DTX3L, E3 ubiquitin-protein ligase in Gallus gallus

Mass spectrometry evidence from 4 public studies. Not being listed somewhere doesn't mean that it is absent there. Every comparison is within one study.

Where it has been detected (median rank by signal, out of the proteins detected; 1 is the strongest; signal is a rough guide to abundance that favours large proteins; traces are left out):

- bursa of Fabricius (Gallus gallus with Reticuloendotheliosis virus): no. 1000 of 5600 (1 study)
- liver: no. 3500 of 5300 (1 study)
- midbrain: no. 3900 of 5800 (1 study)

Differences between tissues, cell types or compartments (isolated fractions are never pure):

- Gallus gallus embryo cells | migrasomes (trypsin) vs cell body | 1.4× lower (n=2)